darA (Cyclic di-AMP receptor A), Bacillus subtilis

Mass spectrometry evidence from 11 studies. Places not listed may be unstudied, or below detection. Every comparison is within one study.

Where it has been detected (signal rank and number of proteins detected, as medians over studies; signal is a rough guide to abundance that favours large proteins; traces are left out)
• spores and germinating cells  #470 of 1500 (1 study)
• cultured cells  #650 of 1700 (7 studies, 290 to 860)
• pellicle biofilm  #790 of 2500 (1 study)
• spores  #830 of 1500 (2 studies, 680 to 980)

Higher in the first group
• 3% ethanol (60 min) vs untreated, in Bacillus subtilis PY79 wild-type cells: 2.8× (n=3)
• 3% ethanol (60 min) vs untreated, in stressosome deletion strain, in Bacillus subtilis PY79 cells with clean deletion of rsbRA-rsbS and all other stressosome components: 3.2× (n=3)
• 3% ethanol (60 min) vs untreated, in rsbRA/rsbS stop-codon strain, in Bacillus subtilis PY79 cells with stop codons in rsbRA and rsbS and deletion of other stressosome components: 3.5× (n=3)
• 15 min at 54 °C vs before heat shock, wild type, in Bacillus subtilis cultures grown in LB medium at 37 °C: 1.7× (n=3)
• 30 min at 54 °C vs before heat shock, wild type, in Bacillus subtilis cultures grown in LB medium at 37 °C: 2.8× (n=3)
• 60 min at 54 °C vs before heat shock, wild type, in Bacillus subtilis cultures grown in LB medium at 37 °C: 3× (n=3)
• 60 min at 54 °C vs before heat shock, ymcA deletion, in Bacillus subtilis cultures grown in LB medium at 37 °C: 2.6× (n=3)
• transition phase vs late exponential phase, wild type, in Bacillus subtilis 168 cells grown in LB: 1.8× (n=4)
• transition phase vs late exponential phase, ymcA deletion, in Bacillus subtilis 168 cells grown in LB: 1.8× (n=4)
• transition phase vs late exponential phase, (p)ppGpp0 mutant, in Bacillus subtilis 168 cells grown in LB: 2× (n=4)
• 20 h vs 8 h of biofilm growth, in pellicle biofilm of Bacillus subtilis NCIB 3610: 2.3× (n=3)
• 32 h vs 8 h of biofilm growth, in pellicle biofilm of Bacillus subtilis NCIB 3610: 1.8× (n=3)